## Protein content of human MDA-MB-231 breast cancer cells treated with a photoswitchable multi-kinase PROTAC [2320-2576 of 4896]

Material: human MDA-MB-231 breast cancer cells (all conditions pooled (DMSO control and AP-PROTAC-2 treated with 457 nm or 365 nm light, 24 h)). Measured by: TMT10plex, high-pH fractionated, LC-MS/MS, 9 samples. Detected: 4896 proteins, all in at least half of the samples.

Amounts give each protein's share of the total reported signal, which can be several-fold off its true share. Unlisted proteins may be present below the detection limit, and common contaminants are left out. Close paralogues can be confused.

Rank	Gene	Accession	Description	Abundance (ppm)
2320	PTGFRN	Q9P2B2	Prostaglandin F2 receptor negative regulator	82
2321	NDUFA10	O95299	NADH dehydrogenase [ubiquinone] 1 alpha subcomplex subunit 10, mitochondrial	82
2322	NIPSNAP2	O75323	Protein NipSnap homolog 2	82
2323	XPO4	Q9C0E2	Exportin-4	82
2324	TDP1	Q9NUW8	Tyrosyl-DNA phosphodiesterase 1	82
2325	NFIC	P08651	Nuclear factor 1 C-type	82
2326	STEAP3	Q658P3	Metalloreductase STEAP3	82
2327	DCXR	Q7Z4W1	L-xylulose reductase	82
2328	RBFOX2/RBFOX1	O43251	RNA binding protein fox-1 homolog 2	82
2329	ARL6IP4	Q66PJ3	ADP-ribosylation factor-like protein 6-interacting protein 4	82
2330	RETSAT	Q6NUM9	All-trans-retinol 13,14-reductase	81
2331	ETHE1	O95571	Persulfide dioxygenase ETHE1, mitochondrial	81
2332	CC2D1B	Q5T0F9	Coiled-coil and C2 domain-containing protein 1B	81
2333	SCAMP1	O15126	Secretory carrier-associated membrane protein 1	81
2334	DHX36	Q9H2U1	ATP-dependent DNA/RNA helicase DHX36	81
2335	PMM2	O15305	Phosphomannomutase 2	81
2336	SNTB1	Q13884	Beta-1-syntrophin	81
2337	GNL1	P36915	Guanine nucleotide-binding protein-like 1	81
2338	PPFIA1	Q13136	Liprin-alpha-1	81
2339	UBE2Z	Q9H832	Ubiquitin-conjugating enzyme E2 Z	81
2340	TLE3	Q04726	Transducin-like enhancer protein 3	81
2341	SCO1	O75880	Protein SCO1 homolog, mitochondrial	81
2342	EIF2AK2	P19525	Interferon-induced, double-stranded RNA-activated protein kinase	81
2343	DHFR/DHFR2	P00374	Dihydrofolate reductase	81
2344	SLC43A3	Q8NBI5	Equilibrative nucleobase transporter 1	81
2345	ABHD16A	O95870	Phosphatidylserine lipase ABHD16A	81
2346	URI1	O94763	Unconventional prefoldin RPB5 interactor 1	81
2347	CERS2	Q96G23	Ceramide synthase 2	81
2348	HMGN1	P05114	Non-histone chromosomal protein HMG-14	81
2349	PDPR	Q8NCN5	Pyruvate dehydrogenase phosphatase regulatory subunit, mitochondrial	81
2350	CNOT9	Q92600	CCR4-NOT transcription complex subunit 9	81
2351	HSP90AA5P	Q58FG0	Putative heat shock protein HSP 90-alpha A5	80
2352	NRBP1	Q9UHY1	Nuclear receptor-binding protein	80
2353	WDR6	Q9NNW5	tRNA (34-2'-O)-methyltransferase regulator WDR6	80
2354	CHTF18	Q8WVB6	Chromosome transmission fidelity protein 18 homolog	80
2355	RABL6	Q3YEC7	Rab-like protein 6	80
2356	CNOT10	Q9H9A5	CCR4-NOT transcription complex subunit 10	80
2357	IGF2BP3	O00425	Insulin-like growth factor 2 mRNA-binding protein 3	80
2358	STXBP4	Q6ZWJ1	Syntaxin-binding protein 4	80
2359	SLC35B2	Q8TB61	Adenosine 3'-phospho 5'-phosphosulfate transporter 1	80
2360	NIPSNAP1	Q9BPW8	Protein NipSnap homolog 1	80
2361	AFG2A	Q8NB90	ATPase family gene 2 protein homolog A	80
2362	NDUFS4	O43181	NADH dehydrogenase [ubiquinone] iron-sulfur protein 4, mitochondrial	80
2363	STUB1	Q9UNE7	E3 ubiquitin-protein ligase CHIP	80
2364	MRPS15	P82914	Small ribosomal subunit protein uS15m	80
2365	MARCKSL1	P49006	MARCKS-related protein	80
2366	LIMCH1	Q9UPQ0	LIM and calponin homology domains-containing protein 1	80
2367	TPX2	Q9ULW0	Targeting protein for Xklp2	80
2368	ERCC2	P18074	General transcription and DNA repair factor IIH helicase subunit XPD	80
2369	ABI1	Q8IZP0	Abl interactor 1	80
2370	FTL	P02792	Ferritin light chain	80
2371	MAIP1	Q8WWC4	m-AAA protease-interacting protein 1, mitochondrial	80
2372	SRPK2	P78362	SRSF protein kinase 2	80
2373	MRPL46	Q9H2W6	Large ribosomal subunit protein mL46	79
2374	DERL1	Q9BUN8	Derlin-1	79
2375	ATP5F1D	P30049	ATP synthase F(1) complex subunit delta, mitochondrial	79
2376	DDX50	Q9BQ39	ATP-dependent RNA helicase DDX50	79
2377	DVL2	O14641	Segment polarity protein dishevelled homolog DVL-2	79
2378	DPM1	O60762	Dolichol-phosphate mannosyltransferase subunit 1	79
2379	PSMB8	P28062	Proteasome subunit beta type-8	79
2380	MRPL19	P49406	Large ribosomal subunit protein bL19m	79
2381	RPS29	P62273	Small ribosomal subunit protein uS14	79
2382	HEXB	P07686	Beta-hexosaminidase subunit beta	79
2383	PRC1	O43663	Protein regulator of cytokinesis 1	78
2384	MT-CO2	P00403	Cytochrome c oxidase subunit 2	78
2385	MPDZ	O75970	Multiple PDZ domain protein	78
2386	CHD3	Q12873	Chromodomain-helicase-DNA-binding protein 3	78
2387	TRIP13	Q15645	Pachytene checkpoint protein 2 homolog	78
2388	MTCL2	O94964	Microtubule cross-linking factor 2	78
2389	PLK1	P53350	Serine/threonine-protein kinase PLK1	78
2390	MXRA7	P84157	Matrix-remodeling-associated protein 7	78
2391	GCDH	Q92947	Glutaryl-CoA dehydrogenase, mitochondrial	78
2392	SLC44A1	Q8WWI5	Choline transporter-like protein 1	78
2393	RACGAP1	Q9H0H5	Rac GTPase-activating protein 1	78
2394	METTL2A	Q96IZ6	tRNA N(3)-cytidine methyltransferase METTL2A	78
2395	SPAG7	O75391	Sperm-associated antigen 7	78
2396	PML	P29590	Protein PML	78
2397	MRPL21	Q7Z2W9	Large ribosomal subunit protein bL21m	78
2398	SLC4A2	P04920	Anion exchange protein 2	78
2399	ATP6V0D1	P61421	V-type proton ATPase subunit d 1	78
2400	FABP5	Q01469	Fatty acid-binding protein 5	78
2401	LYPLA2	O95372	Acyl-protein thioesterase 2	77
2402	RPS26/RPS26P11	P62854	Small ribosomal subunit protein eS26	77
2403	TRMT1L	Q7Z2T5	tRNA (guanine(27)-N(2))-dimethyltransferase	77
2404	CALB2	P22676	Calretinin	77
2405	PAIP1	Q9H074	Polyadenylate-binding protein-interacting protein 1	77
2406	NUTF2	P61970	Nuclear transport factor 2	77
2407	ALDH4A1	P30038	Delta-1-pyrroline-5-carboxylate dehydrogenase, mitochondrial	77
2408	SNRPE	P62304	Small nuclear ribonucleoprotein E	77
2409	NUMB	P49757	Protein numb homolog	77
2410	AKT1S1	Q96B36	Proline-rich AKT1 substrate 1	77
2411	CEP290	O15078	Centrosomal protein of 290 kDa	76
2412	HNMT	P50135	Histamine N-methyltransferase	76
2413	REPS1	Q96D71	RalBP1-associated Eps domain-containing protein 1	76
2414	IPO11	Q9UI26	Importin-11	76
2415	WDR26	Q9H7D7	WD repeat-containing protein 26	76
2416	PPIL4	Q8WUA2	Peptidyl-prolyl cis-trans isomerase-like 4	76
2417	VPS25	Q9BRG1	Vacuolar protein-sorting-associated protein 25	76
2418	FCHO2	Q0JRZ9	F-BAR domain only protein 2	76
2419	PPIE	Q9UNP9	Peptidyl-prolyl cis-trans isomerase E	76
2420	ATP6V1G1	O75348	V-type proton ATPase subunit G 1	76
2421	TPBG	Q13641	Trophoblast glycoprotein	76
2422	TMED4	Q7Z7H5	Transmembrane emp24 domain-containing protein 4	76
2423	AAMP	Q13685	Angio-associated migratory cell protein	76
2424	PTRHD1	Q6GMV3	Putative peptidyl-tRNA hydrolase PTRHD1	76
2425	NPC2	P61916	NPC intracellular cholesterol transporter 2	76
2426	MTOR	P42345	Serine/threonine-protein kinase mTOR	76
2427	CCDC25	Q86WR0	Coiled-coil domain-containing protein 25	76
2428	SDC2	P34741	Syndecan-2	76
2429	SURF4	O15260	Surfeit locus protein 4	76
2430	SRSF9	Q13242	Serine/arginine-rich splicing factor 9	76
2431	SH3GLB2	Q9NR46	Endophilin-B2	75
2432	PTDSS1	P48651	Phosphatidylserine synthase 1	75
2433	EPHX1	P07099	Epoxide hydrolase 1	75
2434	RXRB	P28702	Retinoic acid receptor RXR-beta	75
2435	NUP133	Q8WUM0	Nuclear pore complex protein Nup133	75
2436	RAB5B	P61020	Ras-related protein Rab-5B	75
2437	MYH14	Q7Z406	Myosin-14	75
2438	RABGAP1	Q9Y3P9	Rab GTPase-activating protein 1	75
2439	CADM1	Q9BY67	Cell adhesion molecule 1	75
2440	KPNA3	O00505	Importin subunit alpha-4	75
2441	CPT1A	P50416	Carnitine O-palmitoyltransferase 1, liver isoform	75
2442	GSDME	O60443	Gasdermin-E	75
2443	TEX264	Q9Y6I9	Testis-expressed protein 264	75
2444	ALG5	Q9Y673	Dolichyl-phosphate beta-glucosyltransferase	75
2445	ZCCHC8	Q6NZY4	Zinc finger CCHC domain-containing protein 8	75
2446	GBA1	P04062	Lysosomal acid glucosylceramidase	75
2447	SMARCC2	Q8TAQ2	SWI/SNF complex subunit SMARCC2	75
2448	PLD3	Q8IV08	5'-3' exonuclease PLD3	75
2449	RFC3	P40938	Replication factor C subunit 3	75
2450	MRPL41	Q8IXM3	Large ribosomal subunit protein mL41	75
2451	SERINC3	Q13530	Serine incorporator 3	75
2452	WASHC5	Q12768	WASH complex subunit 5	75
2453	THOC5	Q13769	THO complex subunit 5	75
2454	PPIL3	Q9H2H8	Peptidyl-prolyl cis-trans isomerase-like 3	74
2455	HTATIP2	Q9BUP3	Protein HTATIP2	74
2456	NUDCD3	Q8IVD9	NudC domain-containing protein 3	74
2457	NLN	Q9BYT8	Neurolysin, mitochondrial	74
2458	HLA-B	P01889	HLA class I histocompatibility antigen, B alpha chain	74
2459	MRPS30	Q9NP92	Large ribosomal subunit protein mL65	74
2460	BNIP1	Q12981	Vesicle transport protein SEC20	74
2461	TRMT5	Q32P41	tRNA (guanine(37)-N(1))-methyltransferase	74
2462	TUBGCP3	Q96CW5	Gamma-tubulin complex component 3	74
2463	SLC38A2	Q96QD8	Sodium-coupled neutral amino acid symporter 2	74
2464	SPDL1	Q96EA4	Protein Spindly	74
2465	DCAF8	Q5TAQ9	DDB1- and CUL4-associated factor 8	74
2466	TARS2	Q9BW92	Threonine--tRNA ligase, mitochondrial	74
2467	MKI67	P46013	Proliferation marker protein Ki-67	74
2468	MRM3	Q9HC36	rRNA methyltransferase 3, mitochondrial	74
2469	FZD6	O60353	Frizzled-6	74
2470	CSNK2B	P67870	Casein kinase II subunit beta	74
2471	MED14	O60244	Mediator of RNA polymerase II transcription subunit 14	74
2472	CRYBG3	Q68DQ2	Very large A-kinase anchor protein	74
2473	WAPL	Q7Z5K2	Wings apart-like protein homolog	74
2474	VIRMA	Q69YN4	Protein virilizer homolog	73
2475	BIRC6	Q9NR09	Dual E2 ubiquitin-conjugating enzyme/E3 ubiquitin-protein ligase BIRC6	73
2476	IRF2BPL	Q9H1B7	Probable E3 ubiquitin-protein ligase IRF2BPL	73
2477	AARSD1	Q9BTE6	Alanyl-tRNA editing protein Aarsd1	73
2478	LYPLA1	O75608	Acyl-protein thioesterase 1	73
2479	PDS5B	Q9NTI5	Sister chromatid cohesion protein PDS5 homolog B	73
2480	SYNJ2	O15056	Synaptojanin-2	73
2481	COX7A2L	O14548	Cytochrome c oxidase subunit 7A2-like, mitochondrial	73
2482	DARS2	Q6PI48	Aspartate--tRNA ligase, mitochondrial	73
2483	PIK3C3	Q8NEB9	Phosphatidylinositol 3-kinase catalytic subunit type 3	73
2484	MGST1	P10620	Microsomal glutathione S-transferase 1	73
2485	CRYBG1	Q9Y4K1	Beta/gamma crystallin domain-containing protein 1	73
2486	PRORP	O15091	Mitochondrial ribonuclease P catalytic subunit	73
2487	RABGGTB	P53611	Geranylgeranyl transferase type-2 subunit beta	73
2488	DYNLRB1	Q9NP97	Dynein light chain roadblock-type 1	73
2489	DBN1	Q16643	Drebrin	72
2490	MAD1L1	Q9Y6D9	Mitotic spindle assembly checkpoint protein MAD1	72
2491	CDC42BPA	Q5VT25	Serine/threonine-protein kinase MRCK alpha	72
2492	MRPL47	Q9HD33	Large ribosomal subunit protein uL29m	72
2493	IFIT5	Q13325	Interferon-induced protein with tetratricopeptide repeats 5	72
2494	KIF2A	O00139	Kinesin-like protein KIF2A	72
2495	STAM2	O75886	Signal transducing adapter molecule 2	72
2496	AAR2	Q9Y312	Protein AAR2 homolog	72
2497	TUBG1/TUBG2	P23258	Tubulin gamma-1 chain	72
2498	MOGS	Q13724	Mannosyl-oligosaccharide glucosidase	72
2499	MGST3	O14880	Glutathione S-transferase 3, mitochondrial	72
2500	PTTG1/PTTG3P/PTTG2	O95997	Securin	72
2501	FKBP15	Q5T1M5	FK506-binding protein 15	72
2502	ACADS	P16219	Short-chain specific acyl-CoA dehydrogenase, mitochondrial	72
2503	SMURF2	Q9HAU4	E3 ubiquitin-protein ligase SMURF2	72
2504	LAMC1	P11047	Laminin subunit gamma-1	72
2505	PCLAF	Q15004	PCNA-associated factor	72
2506	SNRPG/SNRPGP15	P62308	Small nuclear ribonucleoprotein G	72
2507	ZNF638	Q14966	Zinc finger protein 638	72
2508	ASMTL	O95671	Probable bifunctional dTTP/UTP pyrophosphatase/methyltransferase protein	72
2509	GBP2	P32456	Guanylate-binding protein 2	72
2510	PAFAH1B2	P68402	Platelet-activating factor acetylhydrolase IB subunit alpha2	72
2511	ADAM10	O14672	Disintegrin and metalloproteinase domain-containing protein 10	71
2512	PHLDB2	Q86SQ0	Pleckstrin homology-like domain family B member 2	71
2513	MOB3A	Q96BX8	MOB kinase activator 3A	71
2514	PCBD1	P61457	Pterin-4-alpha-carbinolamine dehydratase	71
2515	IPO8	O15397	Importin-8	71
2516	MYO10	Q9HD67	Unconventional myosin-X	71
2517	GYG1	P46976	Glycogenin-1	71
2518	TTC38	Q5R3I4	Tetratricopeptide repeat protein 38	71
2519	MEPCE	Q7L2J0	7SK snRNA methylphosphate capping enzyme	71
2520	ACSL1	P33121	Long-chain-fatty-acid--CoA ligase 1	71
2521	DCAF1	Q9Y4B6	DDB1- and CUL4-associated factor 1	71
2522	DIS3L2	Q8IYB7	DIS3-like exonuclease 2	71
2523	NCBP3	Q53F19	Nuclear cap-binding protein subunit 3	71
2524	TMEM214	Q6NUQ4	Transmembrane protein 214	71
2525	GALE	Q14376	UDP-glucose 4-epimerase	71
2526	TOLLIP	Q9H0E2	Toll-interacting protein	71
2527	MRPL38	Q96DV4	Large ribosomal subunit protein mL38	71
2528	ABHD14B	Q96IU4	Putative protein-lysine deacylase ABHD14B	71
2529	SNX17	Q15036	Sorting nexin-17	71
2530	TNPO2	O14787	Transportin-2	71
2531	RIDA	P52758	2-iminobutanoate/2-iminopropanoate deaminase	71
2532	ANKRD17	O75179	Ankyrin repeat domain-containing protein 17	71
2533	MPHOSPH6	Q99547	M-phase phosphoprotein 6	71
2534	CRTAP	O75718	Cartilage-associated protein	71
2535	KIF3B	O15066	Kinesin-like protein KIF3B	71
2536	VPS33B	Q9H267	Vacuolar protein sorting-associated protein 33B	71
2537	TRA2A	Q13595	Transformer-2 protein homolog alpha	70
2538	PARN	O95453	Poly(A)-specific ribonuclease PARN	70
2539	LCMT1	Q9UIC8	Leucine carboxyl methyltransferase 1	70
2540	COA3	Q9Y2R0	Cytochrome c oxidase assembly factor 3 homolog, mitochondrial	70
2541	ISG15	P05161	Ubiquitin-like protein ISG15	70
2542	SUMO2	P61956	Small ubiquitin-related modifier 2	70
2543	GHITM	Q9H3K2	Growth hormone-inducible transmembrane protein	70
2544	ACY1	Q03154	Aminoacylase-1	70
2545	UPP1	Q16831	Uridine phosphorylase 1	70
2546	RNF213	Q63HN8	E3 ubiquitin-protein ligase RNF213	70
2547	Q6ZSR9	Q6ZSR9	Uncharacterized protein FLJ45252	70
2548	CRYZL1	O95825	Quinone oxidoreductase-like protein 1	70
2549	NOM1	Q5C9Z4	Nucleolar MIF4G domain-containing protein 1	70
2550	SLC38A1	Q9H2H9	Sodium-coupled neutral amino acid symporter 1	70
2551	SMN1	Q16637	Survival motor neuron protein	70
2552	NDUFS3	O75489	NADH dehydrogenase [ubiquinone] iron-sulfur protein 3, mitochondrial	70
2553	OPA3	Q9H6K4	Optic atrophy 3 protein	70
2554	BMI1	P35226	Polycomb complex protein BMI-1	69
2555	SETD7	Q8WTS6	Histone-lysine N-methyltransferase SETD7	69
2556	QKI	Q96PU8	KH domain-containing RNA-binding protein QKI	69
2557	NUDT1	P36639	Oxidized purine nucleoside triphosphate hydrolase	69
2558	CRNKL1	Q9BZJ0	Crooked neck-like protein 1	69
2559	AHCYL2	Q96HN2	Adenosylhomocysteinase 3	69
2560	ANKRD35	Q8N283	Ankyrin repeat domain-containing protein 35	69
2561	STAM	Q92783	Signal transducing adapter molecule 1	69
2562	MDN1	Q9NU22	Midasin	69
2563	TAMM41	Q96BW9	Phosphatidate cytidylyltransferase, mitochondrial	69
2564	TMX2	Q9Y320	Thioredoxin-related transmembrane protein 2	69
2565	RASA1	P20936	Ras GTPase-activating protein 1	69
2566	SRA1	Q9HD15	Steroid receptor RNA activator 1	69
2567	MAGT1	Q9H0U3	Dolichyl-diphosphooligosaccharide--protein glycosyltransferase subunit MAGT1	69
2568	POLR2E	P19388	DNA-directed RNA polymerases I, II, and III subunit RPABC1	69
2569	SPR	P35270	Sepiapterin reductase	69
2570	NENF	Q9UMX5	Neudesin	69
2571	MRPL3	P09001	Large ribosomal subunit protein uL3m	69
2572	LAMP2	P13473	Lysosome-associated membrane glycoprotein 2	69
2573	UBFD1	O14562	Ubiquitin domain-containing protein UBFD1	69
2574	ARMC10	Q8N2F6	Armadillo repeat-containing protein 10	69
2575	ARMT1	Q9H993	Damage-control phosphatase ARMT1	68
2576	GALNT7	Q86SF2	N-acetylgalactosaminyltransferase 7	68